Title: nad7, NAD(P)H dehydrogenase subunit H, Zea mays

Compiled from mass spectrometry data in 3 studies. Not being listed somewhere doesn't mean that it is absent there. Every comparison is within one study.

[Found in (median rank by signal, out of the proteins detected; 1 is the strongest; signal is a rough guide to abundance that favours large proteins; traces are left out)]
root | no. 390 of 2200 (3 studies, 320 to 820)
leaf | no. 740 of 1500 (1 study)

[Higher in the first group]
PEG osmotic stress vs control in sensitive line — leaves of popcorn maize seedlings of the osmotic-sensitive inbred line 1877-3 — 5.1x (n=3)